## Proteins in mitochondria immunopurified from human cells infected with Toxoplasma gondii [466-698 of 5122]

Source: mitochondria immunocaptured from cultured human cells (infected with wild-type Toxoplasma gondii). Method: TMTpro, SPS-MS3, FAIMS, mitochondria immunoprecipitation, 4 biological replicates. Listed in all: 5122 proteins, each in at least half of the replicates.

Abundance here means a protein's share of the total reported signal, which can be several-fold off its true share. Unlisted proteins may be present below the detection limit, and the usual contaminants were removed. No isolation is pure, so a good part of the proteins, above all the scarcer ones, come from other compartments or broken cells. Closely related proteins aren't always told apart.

rank	gene	accession	protein	organism	abundance (%)	annotated in
466	MYOF	Q9NZM1	Myoferlin	Homo sapiens	0.047	cell membrane and nucleus
467	TUBA1C	Q9BQE3	Tubulin alpha-1C chain	Homo sapiens	0.047	cytoplasm and cytoskeleton
468	MAZ	P56270	Myc-associated zinc finger protein	Homo sapiens	0.047	nucleus
469	BSG	P35613	Basigin	Homo sapiens	0.047	melanosome and cell membrane
470	NOL7	Q9UMY1	U3 small nucleolar RNA-associated protein NOL7	Homo sapiens	0.047	nucleus and nucleolus
471	GCSH	P23434	Glycine cleavage system H protein, mitochondrial	Homo sapiens	0.046	mitochondrion
472	HSP90AB1	P08238	Heat shock protein HSP 90-beta	Homo sapiens	0.046	cytoplasm and melanosome
473	HNRNPC	B4DY08	Heterogeneous nuclear ribonucleoprotein C	Homo sapiens	0.046	
474	CALR	P27797	Calreticulin	Homo sapiens	0.046	endoplasmic reticulum and cytoplasm
475	NDUFB7	P17568	NADH dehydrogenase [ubiquinone] 1 beta subcomplex subunit 7	Homo sapiens	0.046	mitochondrion
476	ARMCX2	Q7L311	Armadillo repeat-containing X-linked protein 2	Homo sapiens	0.046	mitochondrion
477	GPX1	P07203	Glutathione peroxidase 1	Homo sapiens	0.046	cytoplasm and mitochondrion
478	DDX28	Q9NUL7	Probable ATP-dependent RNA helicase DDX28	Homo sapiens	0.046	nucleus and mitochondrion
479	FDX2	Q6P4F2	Ferredoxin-2, mitochondrial	Homo sapiens	0.046	mitochondrion
480	ISCU	Q9H1K1	Iron-sulfur cluster assembly enzyme ISCU	Homo sapiens	0.046	mitochondrion and cytoplasm
481	ATP5MG	O75964	ATP synthase F(0) complex subunit g, mitochondrial	Homo sapiens	0.046	mitochondrion
482	GAPDH	P04406	Glyceraldehyde-3-phosphate dehydrogenase	Homo sapiens	0.046	cytoplasm and cytosol
483	ALDH9A1	P49189	4-trimethylaminobutyraldehyde dehydrogenase	Homo sapiens	0.046	cytoplasm and cytosol
484	RPL35	P42766	Large ribosomal subunit protein uL29	Homo sapiens	0.046	cytoplasm
485	MKI67	P46013	Proliferation marker protein Ki-67	Homo sapiens	0.046	chromosome and nucleus
486	DHRS4	Q9BTZ2	Dehydrogenase/reductase SDR family member 4	Homo sapiens	0.046	peroxisome and nucleus
487	PEX14	O75381	Peroxisomal membrane protein PEX14	Homo sapiens	0.046	peroxisome
488	TUBB	P07437	Tubulin beta chain	Homo sapiens	0.046	cytoplasm and cytoskeleton
489	TGGT1_203310	A0A125YVB8	Dense granule protein GRA7	Toxoplasma gondii	0.045	
490	SURF1	Q15526	Surfeit locus protein 1	Homo sapiens	0.045	mitochondrion
491	NDUFB3	O43676	NADH dehydrogenase [ubiquinone] 1 beta subcomplex subunit 3	Homo sapiens	0.045	mitochondrion
492	H1-10	Q92522	Histone H1.10	Homo sapiens	0.045	nucleus and chromosome
493	RMDN1	Q96DB5	Regulator of microtubule dynamics protein 1	Homo sapiens	0.045	cytoplasm and cytoskeleton
494	NGRN	Q9NPE2	Neugrin	Homo sapiens	0.045	nucleus and secreted
495	TRIAP1	O43715	TP53-regulated inhibitor of apoptosis 1	Homo sapiens	0.045	mitochondrion
496	LARP4	Q71RC2	La-related protein 4	Homo sapiens	0.045	cytoplasm and stress granule
497	MRPL23	Q16540	Large ribosomal subunit protein uL23m	Homo sapiens	0.045	mitochondrion
498	ACTG1	P63261	Actin, cytoplasmic 2	Homo sapiens	0.045	cytoplasm and cytoskeleton
499	ETHE1	O95571	Persulfide dioxygenase ETHE1, mitochondrial	Homo sapiens	0.045	cytoplasm and nucleus
500	ACTN4	O43707	Alpha-actinin-4	Homo sapiens	0.045	nucleus and cytoplasm
501	NDUFS5	O43920	NADH dehydrogenase [ubiquinone] iron-sulfur protein 5	Homo sapiens	0.045	mitochondrion
502	TGGT1_261440	A0A125YNN4	ARM repeats containing protein	Toxoplasma gondii	0.044	
503	HPDL	Q96IR7	4-hydroxyphenylpyruvate dioxygenase-like protein	Homo sapiens	0.044	mitochondrion
504	MTHFS	P49914	5-formyltetrahydrofolate cyclo-ligase	Homo sapiens	0.044	cytoplasm
505	HIBCH	Q6NVY1	3-hydroxyisobutyryl-CoA hydrolase, mitochondrial	Homo sapiens	0.044	mitochondrion
506	PGAM5	Q96HS1	Serine/threonine-protein phosphatase PGAM5, mitochondrial	Homo sapiens	0.044	mitochondrion
507	MRPL40	Q9NQ50	Large ribosomal subunit protein mL40	Homo sapiens	0.044	mitochondrion
508	MRPL47	Q9HD33	Large ribosomal subunit protein uL29m	Homo sapiens	0.044	mitochondrion
509	CEP135	Q66GS9	Centrosomal protein of 135 kDa	Homo sapiens	0.044	cytoplasm and cytoskeleton
510	HTRA2	O43464	Serine protease HTRA2, mitochondrial	Homo sapiens	0.044	mitochondrion and endoplasmic reticulum
511	DBT	P11182	Lipoamide acyltransferase component of branched-chain alpha-keto acid dehydrogenase complex, mitochondrial	Homo sapiens	0.044	mitochondrion
512	MRM3	Q9HC36	rRNA methyltransferase 3, mitochondrial	Homo sapiens	0.043	mitochondrion
513	MRPL13	Q9BYD1	Large ribosomal subunit protein uL13m	Homo sapiens	0.043	mitochondrion
514	HNRNPA2B1	P22626	Heterogeneous nuclear ribonucleoproteins A2/B1	Homo sapiens	0.043	nucleus and nucleoplasm
515	SUMF2	Q8NBJ7	Inactive C-alpha-formylglycine-generating enzyme 2	Homo sapiens	0.043	endoplasmic reticulum
516	DTYMK	P23919	Thymidylate kinase	Homo sapiens	0.043	
517	ZNF281	Q9Y2X9	Zinc finger protein 281	Homo sapiens	0.043	nucleus
518	GPT2	Q8TD30	Alanine aminotransferase 2	Homo sapiens	0.043	
519	ALDH1L2	Q3SY69	Mitochondrial 10-formyltetrahydrofolate dehydrogenase	Homo sapiens	0.043	mitochondrion
520	MRPS6	P82932	Small ribosomal subunit protein bS6m	Homo sapiens	0.042	mitochondrion
521	ALDH6A1	Q02252	Methylmalonate-semialdehyde/malonate-semialdehyde dehydrogenase [acylating], mitochondrial	Homo sapiens	0.042	mitochondrion
522	MMTAG2	Q9BU76	Multiple myeloma tumor-associated protein 2	Homo sapiens	0.042	
523	ELOA	Q14241	Elongin-A	Homo sapiens	0.042	nucleus
524	DSP	P15924	Desmoplakin	Homo sapiens	0.042	cell junction and desmosome
525	MRPL20	Q9BYC9	Large ribosomal subunit protein bL20m	Homo sapiens	0.042	mitochondrion
526	NDUFA12	Q9UI09	NADH dehydrogenase [ubiquinone] 1 alpha subcomplex subunit 12	Homo sapiens	0.042	mitochondrion
527	TGGT1_263040	S7UY71	Ribosomal protein RPS16	Toxoplasma gondii	0.042	
528	ASPH	Q12797	Aspartyl/asparaginyl beta-hydroxylase	Homo sapiens	0.042	endoplasmic reticulum and sarcoplasmic reticulum membrane
529	PTCD1	O75127	Pentatricopeptide repeat-containing protein 1, mitochondrial	Homo sapiens	0.041	mitochondrion
530	MRPL50	Q8N5N7	Large ribosomal subunit protein mL50	Homo sapiens	0.041	mitochondrion
531	MSRB2	Q9Y3D2	Methionine-R-sulfoxide reductase B2, mitochondrial	Homo sapiens	0.041	mitochondrion
532	TRUB2	O95900	Pseudouridylate synthase TRUB2, mitochondrial	Homo sapiens	0.041	mitochondrion
533	COX7C	P15954	Cytochrome c oxidase subunit 7C, mitochondrial	Homo sapiens	0.041	mitochondrion
534	NIFK	Q9BYG3	MKI67 FHA domain-interacting nucleolar phosphoprotein	Homo sapiens	0.041	nucleus and nucleolus
535	NOB1	Q9ULX3	RNA-binding protein NOB1	Homo sapiens	0.041	nucleus
536	DARS2	Q6PI48	Aspartate--tRNA ligase, mitochondrial	Homo sapiens	0.041	mitochondrion
537	TGGT1_225080	A0A125YQT9	Ribosomal protein RPS18	Toxoplasma gondii	0.041	
538	TGGT1_270320	A0A125YP66	protein-serine/threonine phosphatase	Toxoplasma gondii	0.041	
539	HAGH	Q16775	Hydroxyacylglutathione hydrolase, mitochondrial	Homo sapiens	0.041	mitochondrion and cytoplasm
540	MACROD1	Q9BQ69	ADP-ribose glycohydrolase MACROD1	Homo sapiens	0.041	nucleus
541	DDX17	Q92841	Probable ATP-dependent RNA helicase DDX17	Homo sapiens	0.04	nucleus and nucleolus
542	MRPL39	Q9NYK5	Large ribosomal subunit protein mL39	Homo sapiens	0.04	mitochondrion
543	CCN1	O00622	CCN family member 1	Homo sapiens	0.04	secreted
544	UQCC2	Q9BRT2	Ubiquinol-cytochrome c reductase complex assembly factor 2	Homo sapiens	0.04	mitochondrion
545	NUCB2	P80303	Nucleobindin-2	Homo sapiens	0.04	Golgi and membrane
546	CARS2	Q9HA77	Probable cysteine--tRNA ligase, mitochondrial	Homo sapiens	0.04	mitochondrion
547	MRPL15	Q9P015	Large ribosomal subunit protein uL15m	Homo sapiens	0.04	mitochondrion
548	PES1	O00541	Pescadillo homolog	Homo sapiens	0.039	nucleus and nucleolus
549	H3-7	Q5TEC6	Histone H3-7	Homo sapiens	0.039	nucleus and chromosome
550	NDUFS6	O75380	NADH dehydrogenase [ubiquinone] iron-sulfur protein 6, mitochondrial	Homo sapiens	0.039	mitochondrion
551	TGGT1_254440	A0A125YT48	Ribosomal protein RPL12	Toxoplasma gondii	0.039	
552	ATP5MK	Q96IX5	ATP synthase F(0) complex subunit k, mitochondrial	Homo sapiens	0.039	mitochondrion
553	NDUFS4	O43181	NADH dehydrogenase [ubiquinone] iron-sulfur protein 4, mitochondrial	Homo sapiens	0.039	mitochondrion
554	NXF1	Q9UBU9	Nuclear RNA export factor 1	Homo sapiens	0.039	nucleus and nucleoplasm
555	PYCR2	Q96C36	Pyrroline-5-carboxylate reductase 2	Homo sapiens	0.039	cytoplasm and mitochondrion
556	PNN	Q9H307	Pinin	Homo sapiens	0.039	nucleus and cell junction
557	VAPA	Q9P0L0	Vesicle-associated membrane protein-associated protein A	Homo sapiens	0.039	endoplasmic reticulum and cell membrane
558	RPS13	P62277	Small ribosomal subunit protein uS15	Homo sapiens	0.039	cytoplasm and nucleus
559	SMOC1	Q9H4F8	SPARC-related modular calcium-binding protein 1	Homo sapiens	0.039	secreted and extracellular space
560	TGGT1_294800A	S7UIZ8	Elongation factor 1-alpha	Toxoplasma gondii	0.039	
561	SLC25A1	P53007	Tricarboxylate transport protein, mitochondrial	Homo sapiens	0.039	mitochondrion
562	TGGT1_203600	S7UVX0	Transmembrane protein	Toxoplasma gondii	0.038	
563	COX7A2	P14406	Cytochrome c oxidase subunit 7A2, mitochondrial	Homo sapiens	0.038	mitochondrion
564	GRPEL2	Q8TAA5	GrpE protein homolog 2, mitochondrial	Homo sapiens	0.038	mitochondrion
565	TGGT1_239610	S7URV2	Transmembrane protein	Toxoplasma gondii	0.038	
566	KLF16	Q9BXK1	Krueppel-like factor 16	Homo sapiens	0.038	nucleus
567	TGGT1_210408	S7UPQ8	HMG (High mobility group) box domain-containing protein	Toxoplasma gondii	0.038	
568	LTV1	Q96GA3	Protein LTV1 homolog	Homo sapiens	0.038	cytoplasm
569	IVD	P26440	Isovaleryl-CoA dehydrogenase, mitochondrial	Homo sapiens	0.038	mitochondrion
570	FDX1	P10109	Adrenodoxin, mitochondrial	Homo sapiens	0.038	mitochondrion
571	BRD9	Q9H8M2	Bromodomain-containing protein 9	Homo sapiens	0.038	nucleus
572	NIT2	Q9NQR4	Omega-amidase NIT2	Homo sapiens	0.038	cytoplasm
573	HDHD5	Q9BXW7	Haloacid dehalogenase-like hydrolase domain-containing 5	Homo sapiens	0.038	
574	NOMO1/NOMO2/NOMO3	Q15155	BOS complex subunit NOMO1	Homo sapiens	0.037	endoplasmic reticulum
575	TGGT1_205470	A0A125YJ59	Putative translation elongation factor 2 family protein	Toxoplasma gondii	0.037	
576	MIEF1	L0R8F8	Mitochondrial ribosome and complex I assembly factor AltMIEF1	Homo sapiens	0.037	mitochondrion
577	ME2	P23368	NAD-dependent malic enzyme, mitochondrial	Homo sapiens	0.037	mitochondrion
578	COQ7	Q99807	NADPH-dependent 3-demethoxyubiquinone 3-hydroxylase, mitochondrial	Homo sapiens	0.037	mitochondrion and nucleus
579	EEF2	P13639	Elongation factor 2	Homo sapiens	0.037	cytoplasm and nucleus
580	GLRX5	Q86SX6	Glutaredoxin-related protein 5, mitochondrial	Homo sapiens	0.037	mitochondrion
581	NOLC1	Q14978	Nucleolar and coiled-body phosphoprotein 1	Homo sapiens	0.037	nucleus and nucleolus
582	LSM14B	Q9BX40	Protein LSM14 homolog B	Homo sapiens	0.037	cytoplasm and cytoplasmic ribonucleoprotein granule
583	SPTAN1	Q13813	Spectrin alpha chain, non-erythrocytic 1	Homo sapiens	0.037	cytoplasm and cytoskeleton
584	IKBIP	Q70UQ0	Inhibitor of nuclear factor kappa-B kinase-interacting protein	Homo sapiens	0.037	endoplasmic reticulum
585	MRPS18A	Q9NVS2	Large ribosomal subunit protein mL66	Homo sapiens	0.037	mitochondrion
586	INO80B	Q9C086	INO80 complex subunit B	Homo sapiens	0.037	nucleus and nucleolus
587	RANBP2	P49792	E3 SUMO-protein ligase RanBP2	Homo sapiens	0.037	nucleus and nuclear pore complex
588	TGGT1_279100	S7UGI9	Transmembrane protein	Toxoplasma gondii	0.037	
589	NDUFAF2	Q8N183	NADH dehydrogenase [ubiquinone] 1 alpha subcomplex assembly factor 2	Homo sapiens	0.037	mitochondrion
590	BUD23	O43709	18S rRNA (guanine-N(7))-methyltransferase	Homo sapiens	0.036	nucleus and nucleoplasm
591	MRPS10	P82664	Small ribosomal subunit protein uS10m	Homo sapiens	0.036	mitochondrion
592	CCDC86	Q9H6F5	Coiled-coil domain-containing protein 86	Homo sapiens	0.036	nucleus and chromosome
593	TGGT1_223050	S7UL41	Ribosomal protein RPS20	Toxoplasma gondii	0.036	
594	JUNB	P17275	Transcription factor JunB	Homo sapiens	0.036	nucleus
595	MATR3	P43243	Matrin-3	Homo sapiens	0.036	nucleus
596	MIPEP	Q99797	Mitochondrial intermediate peptidase	Homo sapiens	0.036	mitochondrion
597	ISCA1	Q9BUE6	Iron-sulfur cluster assembly 1 homolog, mitochondrial	Homo sapiens	0.036	mitochondrion
598	DUT	P33316	Deoxyuridine 5'-triphosphate nucleotidohydrolase, mitochondrial	Homo sapiens	0.036	nucleus and mitochondrion
599	UTP11	Q9Y3A2	Probable U3 small nucleolar RNA-associated protein 11	Homo sapiens	0.036	nucleus and nucleolus
600	TGGT1_271050	A0A125YVU5	SAG-related sequence SRS34A	Toxoplasma gondii	0.036	
601	PRDX4	Q13162	Peroxiredoxin-4	Homo sapiens	0.035	cytoplasm and endoplasmic reticulum
602	WBP11	Q9Y2W2	WW domain-binding protein 11	Homo sapiens	0.035	nucleus and cytoplasm
603	CDK5RAP2	Q96SN8	CDK5 regulatory subunit-associated protein 2	Homo sapiens	0.035	cytoplasm and cytoskeleton
604	SFPQ	P23246	Splicing factor, proline- and glutamine-rich	Homo sapiens	0.035	nucleus and cytoplasm
605	MRPL28	Q13084	Large ribosomal subunit protein bL28m	Homo sapiens	0.035	mitochondrion
606	ALPL	P05186	Alkaline phosphatase, tissue-nonspecific isozyme	Homo sapiens	0.035	cell membrane and extracellular vesicle membrane
607	TIMM50	Q3ZCQ8	Mitochondrial import inner membrane translocase subunit TIM50	Homo sapiens	0.035	mitochondrion and nucleus
608	TPM3	A0A087WWU8	Tropomyosin 3	Homo sapiens	0.035	
609	HNRNPR	O43390	Heterogeneous nuclear ribonucleoprotein R	Homo sapiens	0.034	nucleus and microsome
610	COL5A1	P20908	Collagen alpha-1(V) chain	Homo sapiens	0.034	secreted and extracellular space
611	RBBP7	Q16576	Histone-binding protein RBBP7	Homo sapiens	0.034	nucleus
612	ARGLU1	Q9NWB6	Arginine and glutamate-rich protein 1	Homo sapiens	0.034	nucleus and chromosome
613	FSAF1	Q8NDD1	40S small subunit processome assembly factor 1	Homo sapiens	0.034	chromosome and nucleus
614	CYC1	P08574	Cytochrome c1, heme protein, mitochondrial	Homo sapiens	0.034	mitochondrion
615	PFN1	P07737	Profilin-1	Homo sapiens	0.034	cytoplasm and cytoskeleton
616	TGGT1_220240	S7UH01	Transmembrane protein	Toxoplasma gondii	0.034	
617	CEP120	Q8N960	Centrosomal protein of 120 kDa	Homo sapiens	0.034	cytoplasm and cytoskeleton
618	RPS2	P15880	Small ribosomal subunit protein uS5	Homo sapiens	0.034	cytoplasm and nucleus
619	MYDGF	Q969H8	Myeloid-derived growth factor	Homo sapiens	0.034	secreted and endoplasmic reticulum
620	MGME1	Q9BQP7	Mitochondrial genome maintenance exonuclease 1	Homo sapiens	0.034	mitochondrion
621	WARS2	Q9UGM6	Tryptophan--tRNA ligase, mitochondrial	Homo sapiens	0.034	mitochondrion
622	RPL8	P62917	Large ribosomal subunit protein uL2	Homo sapiens	0.034	cytoplasm
623	TGGT1_230940	S7V277	Uncharacterized protein	Toxoplasma gondii	0.033	
624	TGGT1_282070	S7UVC3	Uncharacterized protein	Toxoplasma gondii	0.033	
625	ERAL1	O75616	GTPase Era, mitochondrial	Homo sapiens	0.033	mitochondrion
626	YBX1	P67809	Y-box-binding protein 1	Homo sapiens	0.033	cytoplasm and nucleus
627	CPOX	P36551	Oxygen-dependent coproporphyrinogen-III oxidase, mitochondrial	Homo sapiens	0.033	mitochondrion
628	MRPL27	Q9P0M9	Large ribosomal subunit protein bL27m	Homo sapiens	0.033	mitochondrion
629	HYOU1	Q9Y4L1	Hypoxia up-regulated protein 1	Homo sapiens	0.033	endoplasmic reticulum
630	DHX37	Q8IY37	Probable ATP-dependent RNA helicase DHX37	Homo sapiens	0.033	nucleus and nucleolus
631	NDUFA13	Q9P0J0	NADH dehydrogenase [ubiquinone] 1 alpha subcomplex subunit 13	Homo sapiens	0.033	mitochondrion and nucleus
632	NDUFV1	P49821	NADH dehydrogenase [ubiquinone] flavoprotein 1, mitochondrial	Homo sapiens	0.033	mitochondrion
633	G3BP2	Q9UN86	Ras GTPase-activating protein-binding protein 2	Homo sapiens	0.033	cytoplasm and stress granule
634	RIMS1	Q86UR5	Regulating synaptic membrane exocytosis protein 1	Homo sapiens	0.033	cell membrane and synapse
635	MRPL55	Q7Z7F7	Large ribosomal subunit protein mL55	Homo sapiens	0.033	mitochondrion
636	RBIS	Q8N0T1	Ribosomal biogenesis factor	Homo sapiens	0.032	nucleus and nucleolus
637	GPATCH4	Q5T3I0	G patch domain-containing protein 4	Homo sapiens	0.032	
638	CEP152	O94986	Centrosomal protein of 152 kDa	Homo sapiens	0.032	cytoplasm and cytoskeleton
639	BCAT2	O15382	Branched-chain-amino-acid aminotransferase, mitochondrial	Homo sapiens	0.032	mitochondrion
640	MRFAP1	Q9Y605	MORF4 family-associated protein 1	Homo sapiens	0.032	nucleus and cytoplasm
641	LYRM7	Q5U5X0	Complex III assembly factor LYRM7	Homo sapiens	0.032	mitochondrion
642	GOLGA5	Q8TBA6	Golgin subfamily A member 5	Homo sapiens	0.032	Golgi
643	TGGT1_273760	A0A125YP12	Heat shock protein HSP70	Toxoplasma gondii	0.032	
644	MCUR1	Q96AQ8	Mitochondrial calcium uniporter regulator 1	Homo sapiens	0.032	mitochondrion
645	SDHAF2	Q9NX18	Succinate dehydrogenase assembly factor 2, mitochondrial	Homo sapiens	0.032	mitochondrion
646	INCENP	Q9NQS7	Inner centromere protein	Homo sapiens	0.032	nucleus and chromosome
647	SMARCA5	O60264	SWI/SNF-related matrix-associated actin-dependent regulator of chromatin subfamily A member 5	Homo sapiens	0.032	nucleus and chromosome
648	TRMT112	Q9UI30	Multifunctional methyltransferase subunit TRM112-like protein	Homo sapiens	0.032	nucleus and nucleoplasm
649	C1QBP	Q07021	Complement component 1 Q subcomponent-binding protein, mitochondrial	Homo sapiens	0.032	mitochondrion and nucleus
650	FTSJ3	Q8IY81	pre-rRNA 2'-O-ribose RNA methyltransferase FTSJ3	Homo sapiens	0.032	nucleus and nucleolus
651	CHCHD4	Q8N4Q1	Mitochondrial intermembrane space import and assembly protein 40	Homo sapiens	0.032	mitochondrion
652	GCAT	O75600	2-amino-3-ketobutyrate coenzyme A ligase, mitochondrial	Homo sapiens	0.032	mitochondrion and nucleus
653	TGGT1_254470	S7VVL5	Transmembrane protein	Toxoplasma gondii	0.032	
654	CCDC127	Q96BQ5	Coiled-coil domain-containing protein 127	Homo sapiens	0.031	
655	SDHAF3	Q9NRP4	Succinate dehydrogenase assembly factor 3, mitochondrial	Homo sapiens	0.031	mitochondrion
656	DDOST	P39656	Dolichyl-diphosphooligosaccharide--protein glycosyltransferase 48 kDa subunit	Homo sapiens	0.031	endoplasmic reticulum
657	RPL13A/RPL13AP3	P40429	Large ribosomal subunit protein uL13	Homo sapiens	0.031	cytoplasm
658	MRPL21	Q7Z2W9	Large ribosomal subunit protein bL21m	Homo sapiens	0.031	mitochondrion
659	SQSTM1	Q13501	Sequestosome-1	Homo sapiens	0.031	cytoplasmic vesicle and autophagosome
660	TGGT1_212300	A0A125YNH9	Transmembrane protein	Toxoplasma gondii	0.031	
661	HINT2	Q9BX68	Adenosine 5'-monophosphoramidase HINT2	Homo sapiens	0.031	mitochondrion
662	RPS15	P62841	Small ribosomal subunit protein uS19	Homo sapiens	0.031	cytoplasm
663	YARS2	Q9Y2Z4	Tyrosine--tRNA ligase, mitochondrial	Homo sapiens	0.031	mitochondrion
664	TPR	P12270	Nucleoprotein TPR	Homo sapiens	0.031	nucleus and nuclear pore complex
665	HAX1	O00165	HCLS1-associated protein X-1	Homo sapiens	0.031	mitochondrion and endoplasmic reticulum
666	RAB7A	P51149	Ras-related protein Rab-7a	Homo sapiens	0.031	cytoplasmic vesicle and phagosome membrane
667	NDUFAF3	Q9BU61	NADH dehydrogenase [ubiquinone] 1 alpha subcomplex assembly factor 3	Homo sapiens	0.031	nucleus and mitochondrion
668	ILF3	Q12906	Interleukin enhancer-binding factor 3	Homo sapiens	0.031	nucleus and nucleolus
669	RPS15A	P62244	Small ribosomal subunit protein uS8	Homo sapiens	0.031	cytoplasm and nucleus
670	RAP1B/RAP1A/RAP1BL	P61224	Ras-related protein Rap-1b	Homo sapiens	0.031	cell membrane and cytoplasm
671	EPRS1	P07814	Bifunctional glutamate/proline--tRNA ligase	Homo sapiens	0.03	cytoplasm and cytosol
672	EEF1A1/EEF1A1P5	P68104	Elongation factor 1-alpha 1	Homo sapiens	0.03	cytoplasm and nucleus
673	RSL1D1	O76021	Ribosomal L1 domain-containing protein 1	Homo sapiens	0.03	nucleus and nucleolus
674	KIF2C	Q99661	Kinesin-like protein KIF2C	Homo sapiens	0.03	cytoplasm and cytoskeleton
675	TGGT1_205700	A0A125YTE9	peptidylprolyl isomerase	Toxoplasma gondii	0.03	
676	MAVS	Q7Z434	Mitochondrial antiviral-signaling protein	Homo sapiens	0.03	mitochondrion and peroxisome
677	ATP1A1	P05023	Sodium/potassium-transporting ATPase subunit alpha-1	Homo sapiens	0.03	cell membrane and basolateral cell membrane
678	TGGT1_229480	S7V2K1	Putative calcium binding protein	Toxoplasma gondii	0.03	
679	EIF4A3	P38919	Eukaryotic initiation factor 4A-III	Homo sapiens	0.03	nucleus and cytoplasm
680	LAMC1	P11047	Laminin subunit gamma-1	Homo sapiens	0.03	secreted and extracellular space
681	ECI1	P42126	Enoyl-CoA delta isomerase 1, mitochondrial	Homo sapiens	0.03	mitochondrion
682	MORF4L1	Q9UBU8	Mortality factor 4-like protein 1	Homo sapiens	0.03	nucleus
683	HSP90AA1	P07900	Heat shock protein HSP 90-alpha	Homo sapiens	0.03	nucleus and cytoplasm
684	MRPL32	Q9BYC8	Large ribosomal subunit protein bL32m	Homo sapiens	0.03	mitochondrion
685	PRDX1	Q06830	Peroxiredoxin-1	Homo sapiens	0.03	cytoplasm and melanosome
686	RAN	P62826	GTP-binding nuclear protein Ran	Homo sapiens	0.03	nucleus and cytoplasm
687	CWF19L2	Q2TBE0	CWF19-like protein 2	Homo sapiens	0.029	
688	UQCRH/UQCRHL	P07919	Cytochrome b-c1 complex subunit 6, mitochondrial	Homo sapiens	0.029	mitochondrion
689	MRPL49	Q13405	Large ribosomal subunit protein mL49	Homo sapiens	0.029	mitochondrion
690	IMP3	Q9NV31	U3 small nucleolar ribonucleoprotein protein IMP3	Homo sapiens	0.029	nucleus and nucleolus
691	NOA1	Q8NC60	Nitric oxide-associated protein 1	Homo sapiens	0.029	mitochondrion
692	MCCC1	Q96RQ3	Methylcrotonoyl-CoA carboxylase subunit alpha, mitochondrial	Homo sapiens	0.029	mitochondrion
693	TGGT1_232300	S7V3B5	40S ribosomal protein S3	Toxoplasma gondii	0.029	
694	SNRPD3	P62318	Small nuclear ribonucleoprotein Sm D3	Homo sapiens	0.029	cytoplasm and cytosol
695	MTFR1	Q15390	Mitochondrial fission regulator 1	Homo sapiens	0.029	mitochondrion
696	MDH1	P40925	Malate dehydrogenase, cytoplasmic	Homo sapiens	0.029	cytoplasm and cytosol
697	CEP57	Q86XR8	Centrosomal protein of 57 kDa	Homo sapiens	0.029	nucleus and cytoplasm
698	PPA2	Q9H2U2	Inorganic pyrophosphatase 2, mitochondrial	Homo sapiens	0.029	mitochondrion